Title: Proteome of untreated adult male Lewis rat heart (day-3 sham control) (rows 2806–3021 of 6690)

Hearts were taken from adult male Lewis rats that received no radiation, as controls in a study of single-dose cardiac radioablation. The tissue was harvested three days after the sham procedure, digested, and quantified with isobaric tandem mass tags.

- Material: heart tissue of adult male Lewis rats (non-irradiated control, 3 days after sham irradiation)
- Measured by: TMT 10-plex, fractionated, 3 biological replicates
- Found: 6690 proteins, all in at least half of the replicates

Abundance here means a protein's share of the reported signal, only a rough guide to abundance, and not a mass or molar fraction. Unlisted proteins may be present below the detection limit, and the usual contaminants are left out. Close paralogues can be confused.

Egln1 (Egl nine homolog 1): 47 ppm; Dnajc5 (DnaJ (Hsp40) homolog, subfamily C, member 5, isoform CRA_a): 47 ppm; Alcam (CD166 antigen): 47 ppm; H3-3b (Histone H3.3): 47 ppm; Glul (Glutamine synthetase): 47 ppm; Stx7 (Syntaxin-7): 47 ppm; Ubac1 (Ubiquitin-associated domain-containing protein 1): 47 ppm; Epb41l3 (Erythrocyte membrane protein band 4.1-like 3): 47 ppm; Fn3krp (Fructosamine-3-kinase-related protein): 47 ppm; Coasy (Coenzyme A synthase): 47 ppm; Pofut2 (Protein O-fucosyltransferase 2): 47 ppm; Ensa (Alpha-endosulfine): 47 ppm; Dbn1 (Drebrin): 47 ppm; Cdnf (Cerebral dopamine neurotrophic factor): 47 ppm; Gapdhl2 (glyceraldehyde-3-phosphate dehydrogenase (phosphorylating)): 47 ppm; Bpnt2 (Golgi-resident adenosine 3',5'-bisphosphate 3'-phosphatase): 47 ppm; Hexb (Beta-hexosaminidase subunit beta): 47 ppm; Wars2 (Tryptophanyl tRNA synthetase 2 (mitochondrial)): 47 ppm; Gpld1 (Glycosylphosphatidylinositol specific phospholipase D1, isoform CRA_a): 47 ppm; Zfp512 (Zinc finger protein 512): 47 ppm; Postn (Periostin): 47 ppm; Trim63 (E3 ubiquitin-protein ligase TRIM63): 47 ppm; Csk (Tyrosine-protein kinase CSK): 47 ppm; Tm9sf3 (Transmembrane 9 superfamily member): 47 ppm; H2afx (Histone H2A): 47 ppm; Mycbp (Myc-binding protein): 47 ppm; Nudt12 (Nudix (Nucleoside diphosphate linked moiety X)-type motif 12 (Predicted)): 47 ppm; Cybc1 (Cytochrome b-245 chaperone 1): 47 ppm; Ccdc25 (Coiled-coil domain containing 25 (Predicted)): 47 ppm.
Colgalt1 (Collagen beta(1-O)galactosyltransferase 1): 47 ppm; Slc39a7 (Zinc transporter SLC39A7): 47 ppm; Fam120b (Family with sequence similarity 120B): 47 ppm; Kpna1 (Importin subunit alpha-5): 47 ppm; Mrpl55 (Mitochondrial ribosomal protein L55): 47 ppm; Arid1a (AT-rich interaction domain 1A): 47 ppm; Rtn1 (Reticulon-1): 47 ppm; Gpam (Glycerol-3-phosphate acyltransferase 1, mitochondrial): 46 ppm; Nudt9 (ADP-ribose pyrophosphatase, mitochondrial): 46 ppm; Ik (Protein Red): 46 ppm; Ptpn12 (Tyrosine-protein phosphatase): 46 ppm; Arf6 (ADP-ribosylation factor 6): 46 ppm; Man2b1 (Alpha-mannosidase): 46 ppm; Pde4b (3',5'-cyclic-AMP phosphodiesterase 4B): 46 ppm; Sel1l (Protein sel-1 homolog 1): 46 ppm; Lyrm7 (Complex III assembly factor LYRM7): 46 ppm; Lrrc40 (Leucine-rich repeat-containing 40): 46 ppm; Wdfy1 (WD repeat and FYVE domain-containing 1): 46 ppm; Golph3 (Golgi phosphoprotein 3): 46 ppm; Ccdc91 (Coiled-coil domain-containing protein 91): 46 ppm; Txlna (Taxilin alpha): 46 ppm; Loxl2 (Lysyl oxidase homolog 2): 46 ppm; Ptges3 (Ptges3 protein): 46 ppm; Samhd1 (SAM and HD domain-containing deoxynucleoside triphosphate triphosphohydrolase 1): 46 ppm; Pml (Promyelocytic leukemia): 46 ppm; Clip2 (CAP-Gly domain-containing linker protein 2): 46 ppm; Mrpl32 (Mitochondrial ribosomal protein L32): 46 ppm; Ppox (Protoporphyrinogen oxidase): 46 ppm; Kras (GTPase KRas): 46 ppm.
Ltbp1 (Latent-transforming growth factor beta-binding protein 1): 46 ppm; RGD1561590 (RCG23529, isoform CRA_a): 46 ppm; Usp40 (Ubiquitin-specific peptidase 40): 46 ppm; Hax1 (HCLS1-associated protein X-1): 46 ppm; Stk38l (Non-specific serine/threonine protein kinase): 46 ppm; Klc2 (Kinesin light chain 2): 46 ppm; Dnajb11 (DnaJ homolog subfamily B member 11): 46 ppm; Tbk1 (Similar to TANK-binding kinase 1): 46 ppm; Pcid2 (PCI domain-containing 2): 46 ppm; Dhrsx (Dehydrogenase/reductase X-linked): 46 ppm; Git2 (ARF GTPase-activating protein GIT2): 46 ppm; Tax1bp1 (Tax1-binding protein 1 homolog): 45 ppm; Xrn2 (5'-3' exoribonuclease): 45 ppm; Tmem30a (Cell cycle control protein): 45 ppm; Hspa14 (Heat shock 70 kDa protein 14): 45 ppm; Cnn3 (Calponin-3): 45 ppm; Galt (Galactose-1-phosphate uridylyltransferase): 45 ppm; Fam114a2 (Family with sequence similarity 114, member A2): 45 ppm; Oma1 (Metalloendopeptidase OMA1, mitochondrial): 45 ppm; Cmc1 (COX assembly mitochondrial protein): 45 ppm; Pkn2 (Serine/threonine-protein kinase N2): 45 ppm; Bdh2 (Dehydrogenase/reductase SDR family member 6): 45 ppm; G3V9J1 (Uncharacterized protein): 45 ppm; Prpf4 (PRP4 pre-mRNA processing factor 4 homolog (Yeast)): 45 ppm; Trabd (Similar to RIKEN cDNA 5730502D15 gene (Predicted)): 45 ppm; Mrm3 (Mitochondrial rRNA methyltransferase 3): 45 ppm; Rhog (Ras homolog family member G): 45 ppm; Emc3 (ER membrane protein complex subunit 3): 45 ppm; Cpe (Carboxypeptidase E): 45 ppm.
Rabl6 (RAB, member RAS oncogene family-like 6): 45 ppm; Hdac2 (Histone deacetylase): 45 ppm; Habp4 (Intracellular hyaluronan-binding protein 4): 45 ppm; Crkl (Crk-like protein): 45 ppm; Hnrnpf (Heterogeneous nuclear ribonucleoprotein F): 45 ppm; Cpox (Oxygen-dependent coproporphyrinogen-III oxidase, mitochondrial): 45 ppm; Zc3h18 (Zinc finger CCCH domain-containing protein 18): 45 ppm; A0A096MJR6: 45 ppm; Mrpl21 (Mitochondrial ribosomal protein L21): 45 ppm; Rbm17 (RNA-binding motif protein 17): 45 ppm; Rap1gap2 (RAP1 GTPase-activating protein 2): 45 ppm; Ufsp2 (Ufm1-specific protease 2): 45 ppm; Atp6v1f (V-type proton ATPase subunit F): 44 ppm; Tor1aip2 (Torsin-1A-interacting protein 2): 44 ppm; Coq10b (Coenzyme Q-binding protein COQ10 homolog B, mitochondrial): 44 ppm; Nfic (Nuclear factor 1): 44 ppm; Hist3h2bb (Histone H2B): 44 ppm; Tcea1 (Transcription elongation factor A protein 1): 44 ppm; C4bpa (Complement component 4 binding protein, alpha): 44 ppm; Ube2z (Ubiquitin-conjugating enzyme E2 Z): 44 ppm; Atp2a3 (Calcium-transporting ATPase): 44 ppm; Ppt1 (Palmitoyl-protein thioesterase 1): 44 ppm; Apoa2 (Apolipoprotein A-II): 44 ppm; ufc1-s (Ufm1-conjugating enzyme 1, isoform CRA_a): 44 ppm; Arl3 (ADP-ribosylation factor-like protein 3): 44 ppm; Rpl37a (Large ribosomal subunit protein eL43): 44 ppm; Vps25 (Vacuolar protein-sorting-associated protein 25): 44 ppm; Rbm22 (Pre-mRNA-splicing factor RBM22): 44 ppm; Wdr37 (WD repeat domain 37): 44 ppm.
Cdk11b (Cyclin-dependent kinase 11B): 44 ppm; Tpmt (Thiopurine S-methyltransferase): 44 ppm; Isca1 (Iron-sulfur cluster assembly 1 homolog, mitochondrial): 44 ppm; Sptan1 (Spectrin alpha chain, non-erythrocytic 1): 44 ppm; Plekho2 (Pleckstrin homology domain-containing O2): 44 ppm; Cend1 (C38 protein): 44 ppm; Col5a2 (Collagen type V alpha 2 chain): 44 ppm; Sf3a2 (Splicing factor 3A subunit 2): 44 ppm; Exoc2 (Exocyst complex component 2): 44 ppm; Bola3 (BolA family member 3): 44 ppm; Mms19 (MMS19 homolog, cytosolic iron-sulfur assembly component): 44 ppm; Atrx (Transcriptional regulator ATRX): 44 ppm; Tmem63b (Transmembrane protein 63B): 44 ppm; Rpl37 (Large ribosomal subunit protein eL37): 44 ppm; Pgam5 (Serine/threonine-protein phosphatase PGAM5, mitochondrial): 44 ppm; Tfip11 (Tuftelin-interacting protein 11): 44 ppm; Dpp7 (Dipeptidyl peptidase 2): 43 ppm; Shoc2 (Leucine-rich repeat protein SHOC-2): 43 ppm; Azgp1 (Alpha-2-glycoprotein 1, zinc): 43 ppm; Msrb3 (Methionine sulfoxide reductase B3): 43 ppm; Tmod2 (Tropomodulin-2): 43 ppm; Gopc (Golgi associated PDZ and coiled-coil motif containing (Predicted)): 43 ppm; Pet100 (PET100 homolog): 43 ppm; Fbxo3 (F-box only protein 3): 43 ppm; Itga9 (Integrin subunit alpha 9): 43 ppm; Xab2 (Pre-mRNA-splicing factor SYF1): 43 ppm; Clic1 (Chloride intracellular channel protein 1): 43 ppm; Dnajc25 (DnaJ homolog subfamily C member 25): 43 ppm; Rbm20 (RNA-binding protein 20): 43 ppm.
Eif2ak2 (Interferon-induced, double-stranded RNA-activated protein kinase): 43 ppm; Adprhl1 (Inactive ADP-ribosyltransferase ARH2): 43 ppm; Msrb2 (Methionine-R-sulfoxide reductase B2, mitochondrial): 43 ppm; Mrpl57 (Mitochondrial ribosomal protein 63): 43 ppm; Epm2a (Laforin): 43 ppm; Cd38 (ADP-ribosyl cyclase/cyclic ADP-ribose hydrolase 1): 43 ppm; Wdr82 (WD repeat domain 82): 43 ppm; Usp2 (Ubiquitin carboxyl-terminal hydrolase 2): 43 ppm; Apip (Methylthioribulose-1-phosphate dehydratase): 43 ppm; Atp9a (Phospholipid-transporting ATPase): 43 ppm; RGD1309362 (Interferon-gamma-inducible GTPase Ifgga1 protein): 43 ppm; Sec11a (Signal peptidase complex catalytic subunit SEC11A): 43 ppm; Pip4k2b (Phosphatidylinositol 5-phosphate 4-kinase type-2 beta): 43 ppm; Mospd2 (Motile sperm domain-containing 2): 43 ppm; Zfyve1 (Zinc finger FYVE-type-containing 1): 43 ppm; Minpp1 (Multiple inositol polyphosphate phosphatase 1): 43 ppm; Rabggtb (Rabggtb protein): 43 ppm; Ppil1 (Peptidyl-prolyl cis-trans isomerase): 43 ppm; Snx17 (Sorting nexin-17): 43 ppm; Itpr1 (Inositol 1,4,5-trisphosphate receptor type 1): 43 ppm; C1r (C1r protein): 43 ppm; Stambp (STAM-binding protein): 42 ppm; sur1 (Sulphonylurea receptor 1): 42 ppm; Ankfy1 (Ankyrin repeat and FYVE domain-containing 1): 42 ppm; Psmb9 (Proteasome subunit beta type): 42 ppm; Gba (Glucosylceramidase): 42 ppm; Fadd (FAS-associated death domain protein): 42 ppm; Atpsckmt (ATP synthase subunit C lysine N-methyltransferase): 42 ppm; C6 (Complement component C6): 42 ppm.
Gabarapl2 (Gamma-aminobutyric acid receptor-associated protein-like 2): 42 ppm; Snrpa1 (Small nuclear ribonucleoprotein polypeptide A'): 42 ppm; Ccdc6 (Coiled-coil domain-containing 6): 42 ppm; Adgrf5 (Adhesion G protein-coupled receptor F5): 42 ppm; Sypl1 (Synaptophysin-like 1): 42 ppm; Jam2 (Junctional adhesion molecule 2): 42 ppm; Mrps2 (Mitochondrial ribosomal protein S2): 42 ppm; U2af2 (U2 snRNP auxiliary factor large subunit): 42 ppm; Armcx3 (Armadillo repeat-containing X-linked protein 3): 42 ppm; Acss3 (Acyl-CoA synthetase short-chain family member 3, mitochondrial): 42 ppm; Hsd17b12 (Very-long-chain 3-oxoacyl-CoA reductase): 42 ppm; Mapk12 (Mitogen-activated protein kinase 12): 42 ppm; Osgepl1 (tRNA N6-adenosine threonylcarbamoyltransferase, mitochondrial): 42 ppm; Prorp (Mitochondrial ribonuclease P catalytic subunit): 42 ppm; Slc20a2 (Sodium-dependent phosphate transporter 2): 42 ppm; Gprin3 (GPRIN family member 3): 42 ppm; Serpinb9: 42 ppm; Fat4 (FAT atypical cadherin 4): 42 ppm; Reps1 (RALBP1-associated Eps domain-containing 1): 42 ppm; Nectin2 (Nectin cell adhesion molecule 2): 42 ppm; Phkg1 (Phosphorylase b kinase gamma catalytic chain, skeletal muscle/heart isoform): 42 ppm; Ubr2 (UBR2 protein): 42 ppm; Nubpl (Nucleotide-binding protein-like): 42 ppm; Cmpk2 (Cytidine/uridine monophosphate kinase 2): 42 ppm; RGD1565059 (Similar to human chromosome 3 open reading frame 33): 42 ppm; Pcsk6 (Proprotein convertase subtilisin/kexin type 6): 42 ppm; LOC102553386 (SUMO-conjugating enzyme UBC9-like): 42 ppm; Lrrc14b (Leucine-rich repeat-containing 14B): 42 ppm; Naalad2 (N-acetylated alpha-linked acidic dipeptidase 2): 42 ppm.
Npr2 (Atrial natriuretic peptide receptor 2): 42 ppm; Chmp1b (Chmp1b protein): 42 ppm; Gaa (Lysosomal alpha-glucosidase): 42 ppm; Pum1 (Pumilio RNA-binding family member 1): 42 ppm; Slc39a14 (Solute carrier family 39 (Zinc transporter), member 14 (Predicted)): 42 ppm; Nptn (Neuroplastin): 42 ppm; Pigs (GPI-anchor transamidase component PIGS): 41 ppm; Galk1 (Galactokinase 1): 41 ppm; Ptpn9 (Tyrosine-protein phosphatase non-receptor type 9): 41 ppm; Mindy2 (MINDY lysine 48 deubiquitinase 2): 41 ppm; Rnf20 (Ring finger protein 20): 41 ppm; Rbms1 (RNA-binding motif, single-stranded-interacting protein 1): 41 ppm; Clec10a (C-type lectin domain family 10 member A): 41 ppm.